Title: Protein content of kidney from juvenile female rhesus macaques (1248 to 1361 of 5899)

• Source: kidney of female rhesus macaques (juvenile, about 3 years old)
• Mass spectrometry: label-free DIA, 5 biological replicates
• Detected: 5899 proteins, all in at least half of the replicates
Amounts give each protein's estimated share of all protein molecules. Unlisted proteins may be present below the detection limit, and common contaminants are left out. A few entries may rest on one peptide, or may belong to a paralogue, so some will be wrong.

{"Rank": 1248, "Id": "EGK_19960", "Description": "Pyridine nucleotide-disulfide oxidoreductase domain-containing protein 2", "Abundance (ppm)": 61, "Detected in": "5/5"}
{"Rank": 1249, "Id": "F6QAX9", "Description": "", "Abundance (ppm)": 61, "Detected in": "5/5"}
{"Rank": 1250, "Id": "HSPA4L", "Description": "Heat shock 70 kDa protein 4L", "Abundance (ppm)": 61, "Detected in": "5/5"}
{"Rank": 1251, "Id": "HARS2", "Description": "histidine--tRNA ligase", "Abundance (ppm)": 61, "Detected in": "5/5"}
{"Rank": 1252, "Id": "KHDRBS1", "Description": "KH domain-containing, RNA-binding, signal transduction-associated protein 1", "Abundance (ppm)": 61, "Detected in": "5/5"}
{"Rank": 1253, "Id": "A0A1D5QPG0", "Description": "", "Abundance (ppm)": 61, "Detected in": "4/5"}
{"Rank": 1254, "Id": "PPCS", "Description": "Phosphopantothenate--cysteine ligase", "Abundance (ppm)": 61, "Detected in": "5/5"}
{"Rank": 1255, "Id": "LPCAT3", "Description": "Lysophospholipid acyltransferase 5", "Abundance (ppm)": 61, "Detected in": "5/5"}
{"Rank": 1256, "Id": "PSMB4", "Description": "Proteasome subunit beta", "Abundance (ppm)": 61, "Detected in": "5/5"}
{"Rank": 1257, "Id": "GFM1", "Description": "Elongation factor G, mitochondrial", "Abundance (ppm)": 61, "Detected in": "5/5"}
{"Rank": 1258, "Id": "KYAT3", "Description": "Kynurenine--oxoglutarate transaminase 3", "Abundance (ppm)": 61, "Detected in": "5/5"}
{"Rank": 1259, "Id": "A0A1D5QQW6", "Description": "", "Abundance (ppm)": 61, "Detected in": "5/5"}
{"Rank": 1260, "Id": "F11R", "Description": "Junctional adhesion molecule A", "Abundance (ppm)": 60, "Detected in": "5/5"}
{"Rank": 1261, "Id": "CNN2", "Description": "Calponin", "Abundance (ppm)": 60, "Detected in": "5/5"}
{"Rank": 1262, "Id": "EGK_01871", "Description": "N-acetylneuraminate lyase", "Abundance (ppm)": 60, "Detected in": "5/5"}
{"Rank": 1263, "Id": "SLC17A3", "Description": "Solute carrier family 17 member 3", "Abundance (ppm)": 60, "Detected in": "5/5"}
{"Rank": 1264, "Id": "F6XR95", "Description": "", "Abundance (ppm)": 60, "Detected in": "5/5"}
{"Rank": 1265, "Id": "A0A1D5RBQ9", "Description": "", "Abundance (ppm)": 60, "Detected in": "5/5"}
{"Rank": 1266, "Id": "H9H2M7", "Description": "", "Abundance (ppm)": 60, "Detected in": "5/5"}
{"Rank": 1267, "Id": "PSMD2", "Description": "26S proteasome non-ATPase regulatory subunit 2", "Abundance (ppm)": 60, "Detected in": "5/5"}
{"Rank": 1268, "Id": "TXNL1", "Description": "Thioredoxin-like protein 1", "Abundance (ppm)": 60, "Detected in": "5/5"}
{"Rank": 1269, "Id": "NAGK", "Description": "N-acetyl-D-glucosamine kinase", "Abundance (ppm)": 60, "Detected in": "5/5"}
{"Rank": 1270, "Id": "S100A4", "Description": "Protein S100", "Abundance (ppm)": 60, "Detected in": "5/5"}
{"Rank": 1271, "Id": "GALK2", "Description": "N-acetylgalactosamine kinase", "Abundance (ppm)": 60, "Detected in": "5/5"}
{"Rank": 1272, "Id": "EGK_17531", "Description": "Disintegrin and metalloproteinase domain-containing protein 10", "Abundance (ppm)": 60, "Detected in": "5/5"}
{"Rank": 1273, "Id": "F7GJL7", "Description": "", "Abundance (ppm)": 60, "Detected in": "5/5"}
{"Rank": 1274, "Id": "HEBP1", "Description": "Heme-binding protein 1", "Abundance (ppm)": 60, "Detected in": "5/5"}
{"Rank": 1275, "Id": "RPS11", "Description": "Small ribosomal subunit protein uS17", "Abundance (ppm)": 60, "Detected in": "5/5"}
{"Rank": 1276, "Id": "ABCD3", "Description": "ATP-binding cassette sub-family D member 3", "Abundance (ppm)": 60, "Detected in": "5/5"}
{"Rank": 1277, "Id": "A0A1D5R5M1", "Description": "", "Abundance (ppm)": 60, "Detected in": "5/5"}
{"Rank": 1278, "Id": "PSMC2", "Description": "26S proteasome regulatory subunit 7", "Abundance (ppm)": 59, "Detected in": "5/5"}
{"Rank": 1279, "Id": "VAPA", "Description": "Vesicle-associated membrane protein-associated protein A", "Abundance (ppm)": 59, "Detected in": "5/5"}
{"Rank": 1280, "Id": "SNX2", "Description": "Sorting nexin-2", "Abundance (ppm)": 59, "Detected in": "5/5"}
{"Rank": 1281, "Id": "SCPEP1", "Description": "Carboxypeptidase", "Abundance (ppm)": 59, "Detected in": "5/5"}
{"Rank": 1282, "Id": "ETF1", "Description": "Eukaryotic peptide chain release factor subunit 1", "Abundance (ppm)": 59, "Detected in": "5/5"}
{"Rank": 1283, "Id": "RTRAF", "Description": "RNA transcription, translation and transport factor protein", "Abundance (ppm)": 59, "Detected in": "5/5"}
{"Rank": 1284, "Id": "CYB5B", "Description": "Cytochrome b5 type B", "Abundance (ppm)": 59, "Detected in": "5/5"}
{"Rank": 1285, "Id": "MRPL17", "Description": "Large ribosomal subunit protein bL17m", "Abundance (ppm)": 59, "Detected in": "5/5"}
{"Rank": 1286, "Id": "TWF1", "Description": "Twinfilin-1", "Abundance (ppm)": 59, "Detected in": "5/5"}
{"Rank": 1287, "Id": "MYO6", "Description": "Unconventional myosin-VI", "Abundance (ppm)": 59, "Detected in": "5/5"}
{"Rank": 1288, "Id": "ME2", "Description": "Malic enzyme", "Abundance (ppm)": 59, "Detected in": "5/5"}
{"Rank": 1289, "Id": "QARS1", "Description": "Glutamine--tRNA ligase", "Abundance (ppm)": 59, "Detected in": "5/5"}
{"Rank": 1290, "Id": "HDGF", "Description": "Heparin binding growth factor", "Abundance (ppm)": 58, "Detected in": "5/5"}
{"Rank": 1291, "Id": "GGH", "Description": "folate gamma-glutamyl hydrolase", "Abundance (ppm)": 58, "Detected in": "5/5"}
{"Rank": 1292, "Id": "BCAM", "Description": "Basal cell adhesion molecule", "Abundance (ppm)": 58, "Detected in": "5/5"}
{"Rank": 1293, "Id": "ALDH3B1", "Description": "Aldehyde dehydrogenase", "Abundance (ppm)": 58, "Detected in": "5/5"}
{"Rank": 1294, "Id": "SLC41A1", "Description": "Ras-related protein Rab", "Abundance (ppm)": 58, "Detected in": "5/5"}
{"Rank": 1295, "Id": "CADM4", "Description": "Cell adhesion molecule 4", "Abundance (ppm)": 58, "Detected in": "5/5"}
{"Rank": 1296, "Id": "LCP1", "Description": "Lymphocyte cytosolic protein 1", "Abundance (ppm)": 58, "Detected in": "5/5"}
{"Rank": 1297, "Id": "ARHGDIA", "Description": "Rho GDP-dissociation inhibitor 1", "Abundance (ppm)": 58, "Detected in": "5/5"}
{"Rank": 1298, "Id": "TMEM33", "Description": "Transmembrane protein 33", "Abundance (ppm)": 58, "Detected in": "5/5"}
{"Rank": 1299, "Id": "LSM3", "Description": "U6 snRNA-associated Sm-like protein LSm3", "Abundance (ppm)": 57, "Detected in": "5/5"}
{"Rank": 1300, "Id": "LOC706634", "Description": "glutathione transferase", "Abundance (ppm)": 57, "Detected in": "5/5"}
{"Rank": 1301, "Id": "PSMF1", "Description": "Proteasome inhibitor PI31 subunit", "Abundance (ppm)": 57, "Detected in": "5/5"}
{"Rank": 1302, "Id": "DHX15", "Description": "ATP-dependent RNA helicase DHX15", "Abundance (ppm)": 57, "Detected in": "5/5"}
{"Rank": 1303, "Id": "FSCN1", "Description": "Fascin", "Abundance (ppm)": 57, "Detected in": "5/5"}
{"Rank": 1304, "Id": "EGK_11536", "Description": "ADP-ribosylation factor", "Abundance (ppm)": 57, "Detected in": "5/5"}
{"Rank": 1305, "Id": "LOC705001", "Description": "glycerol kinase", "Abundance (ppm)": 57, "Detected in": "5/5"}
{"Rank": 1306, "Id": "ISOC1", "Description": "Isochorismatase domain-containing protein 1", "Abundance (ppm)": 57, "Detected in": "5/5"}
{"Rank": 1307, "Id": "A0A1D5R913", "Description": "", "Abundance (ppm)": 57, "Detected in": "5/5"}
{"Rank": 1308, "Id": "GPHN", "Description": "Gephyrin", "Abundance (ppm)": 57, "Detected in": "5/5"}
{"Rank": 1309, "Id": "A0A1D5QBY4", "Description": "", "Abundance (ppm)": 56, "Detected in": "5/5"}
{"Rank": 1310, "Id": "GNG7", "Description": "Guanine nucleotide-binding protein subunit gamma", "Abundance (ppm)": 56, "Detected in": "5/5"}
{"Rank": 1311, "Id": "UAP1", "Description": "UDP-N-acetylhexosamine pyrophosphorylase", "Abundance (ppm)": 56, "Detected in": "5/5"}
{"Rank": 1312, "Id": "RPL14", "Description": "Large ribosomal subunit protein eL14", "Abundance (ppm)": 56, "Detected in": "5/5"}
{"Rank": 1313, "Id": "TMOD1", "Description": "Tropomodulin 1", "Abundance (ppm)": 56, "Detected in": "5/5"}
{"Rank": 1314, "Id": "VNN1", "Description": "Pantetheinase", "Abundance (ppm)": 56, "Detected in": "5/5"}
{"Rank": 1315, "Id": "CISD2", "Description": "CDGSH iron-sulfur domain-containing protein 2", "Abundance (ppm)": 55, "Detected in": "5/5"}
{"Rank": 1316, "Id": "NUDT5", "Description": "ADP-sugar pyrophosphatase", "Abundance (ppm)": 55, "Detected in": "5/5"}
{"Rank": 1317, "Id": "SARS1", "Description": "Serine--tRNA ligase, cytoplasmic", "Abundance (ppm)": 55, "Detected in": "5/5"}
{"Rank": 1318, "Id": "ACLY", "Description": "ATP-citrate synthase", "Abundance (ppm)": 55, "Detected in": "5/5"}
{"Rank": 1319, "Id": "GNAQ", "Description": "Guanine nucleotide-binding protein subunit alpha", "Abundance (ppm)": 55, "Detected in": "5/5"}
{"Rank": 1320, "Id": "ATAD1", "Description": "Outer mitochondrial transmembrane helix translocase", "Abundance (ppm)": 55, "Detected in": "5/5"}
{"Rank": 1321, "Id": "A0A1D5QG32", "Description": "", "Abundance (ppm)": 55, "Detected in": "5/5"}
{"Rank": 1322, "Id": "ILK", "Description": "Scaffold protein ILK", "Abundance (ppm)": 55, "Detected in": "5/5"}
{"Rank": 1323, "Id": "TXN2", "Description": "Thioredoxin, mitochondrial", "Abundance (ppm)": 55, "Detected in": "5/5"}
{"Rank": 1324, "Id": "SEC31A", "Description": "Protein transport protein Sec31A", "Abundance (ppm)": 55, "Detected in": "5/5"}
{"Rank": 1325, "Id": "MAPK3", "Description": "Mitogen-activated protein kinase", "Abundance (ppm)": 55, "Detected in": "5/5"}
{"Rank": 1326, "Id": "A0A1D5QYK0", "Description": "", "Abundance (ppm)": 55, "Detected in": "5/5"}
{"Rank": 1327, "Id": "HPRT1", "Description": "Hypoxanthine phosphoribosyltransferase", "Abundance (ppm)": 54, "Detected in": "5/5"}
{"Rank": 1328, "Id": "A0A1D5QST3", "Description": "", "Abundance (ppm)": 54, "Detected in": "5/5"}
{"Rank": 1329, "Id": "PSMC5", "Description": "26S proteasome regulatory subunit 8", "Abundance (ppm)": 54, "Detected in": "5/5"}
{"Rank": 1330, "Id": "LOC717595", "Description": "Metaxin-1", "Abundance (ppm)": 54, "Detected in": "5/5"}
{"Rank": 1331, "Id": "EGK_12206", "Description": "LIM zinc-binding domain-containing protein", "Abundance (ppm)": 54, "Detected in": "5/5"}
{"Rank": 1332, "Id": "NMRAL1", "Description": "NmrA-like family domain-containing protein 1", "Abundance (ppm)": 54, "Detected in": "5/5"}
{"Rank": 1333, "Id": "SLC3A1", "Description": "Amino acid transporter heavy chain SLC3A1", "Abundance (ppm)": 54, "Detected in": "5/5"}
{"Rank": 1334, "Id": "PFKL", "Description": "ATP-dependent 6-phosphofructokinase", "Abundance (ppm)": 54, "Detected in": "5/5"}
{"Rank": 1335, "Id": "AGL", "Description": "Glycogen debranching enzyme", "Abundance (ppm)": 54, "Detected in": "5/5"}
{"Rank": 1336, "Id": "RPL32", "Description": "Ribosomal protein L32", "Abundance (ppm)": 53, "Detected in": "5/5"}
{"Rank": 1337, "Id": "F7HTP1", "Description": "", "Abundance (ppm)": 53, "Detected in": "5/5"}
{"Rank": 1338, "Id": "A0A1D5Q7F7", "Description": "", "Abundance (ppm)": 53, "Detected in": "5/5"}
{"Rank": 1339, "Id": "UBE2I", "Description": "Ubiquitin conjugating enzyme E2 I", "Abundance (ppm)": 53, "Detected in": "5/5"}
{"Rank": 1340, "Id": "RPL23", "Description": "Large ribosomal subunit protein uL14", "Abundance (ppm)": 53, "Detected in": "5/5"}
{"Rank": 1341, "Id": "SNX27", "Description": "Sorting nexin-27", "Abundance (ppm)": 53, "Detected in": "5/5"}
{"Rank": 1342, "Id": "PMPCB", "Description": "Mitochondrial-processing peptidase subunit beta", "Abundance (ppm)": 53, "Detected in": "5/5"}
{"Rank": 1343, "Id": "NAPRT", "Description": "Nicotinate phosphoribosyltransferase", "Abundance (ppm)": 53, "Detected in": "5/5"}
{"Rank": 1344, "Id": "U2SURP", "Description": "U2 snRNP-associated SURP motif-containing protein", "Abundance (ppm)": 53, "Detected in": "5/5"}
{"Rank": 1345, "Id": "F7AD80", "Description": "", "Abundance (ppm)": 53, "Detected in": "5/5"}
{"Rank": 1346, "Id": "AHRR", "Description": "Programmed cell death protein 6", "Abundance (ppm)": 53, "Detected in": "5/5"}
{"Rank": 1347, "Id": "PYGB", "Description": "Alpha-1,4 glucan phosphorylase", "Abundance (ppm)": 53, "Detected in": "5/5"}
{"Rank": 1348, "Id": "EGK_02217", "Description": "Laminin subunit alpha-5", "Abundance (ppm)": 53, "Detected in": "5/5"}
{"Rank": 1349, "Id": "A0A1D5Q7J2", "Description": "", "Abundance (ppm)": 53, "Detected in": "5/5"}
{"Rank": 1350, "Id": "PLS1", "Description": "Plastin 1", "Abundance (ppm)": 53, "Detected in": "5/5"}
{"Rank": 1351, "Id": "LRBA", "Description": "Lipopolysaccharide-responsive and beige-like anchor protein", "Abundance (ppm)": 53, "Detected in": "5/5"}
{"Rank": 1352, "Id": "RPL29", "Description": "60S ribosomal protein L29", "Abundance (ppm)": 53, "Detected in": "5/5"}
{"Rank": 1353, "Id": "A0A1D5RF14", "Description": "", "Abundance (ppm)": 53, "Detected in": "5/5"}
{"Rank": 1354, "Id": "A0A1D5QBE0", "Description": "", "Abundance (ppm)": 52, "Detected in": "5/5"}
{"Rank": 1355, "Id": "TBC1D24", "Description": "N-acetylglucosamine-6-phosphate deacetylase", "Abundance (ppm)": 52, "Detected in": "5/5"}
{"Rank": 1356, "Id": "PAFAH1B1", "Description": "Platelet-activating factor acetylhydrolase IB subunit alpha", "Abundance (ppm)": 52, "Detected in": "5/5"}
{"Rank": 1357, "Id": "GLRX3", "Description": "Glutaredoxin-3", "Abundance (ppm)": 52, "Detected in": "5/5"}
{"Rank": 1358, "Id": "TRRAP", "Description": "Transformation/transcription domain associated protein", "Abundance (ppm)": 52, "Detected in": "5/5"}
{"Rank": 1359, "Id": "A0A1D5Q2L0", "Description": "", "Abundance (ppm)": 52, "Detected in": "5/5"}
{"Rank": 1360, "Id": "A0A1D5Q1D2", "Description": "", "Abundance (ppm)": 52, "Detected in": "5/5"}
{"Rank": 1361, "Id": "AP1M1", "Description": "AP-1 complex subunit mu-1", "Abundance (ppm)": 52, "Detected in": "5/5"}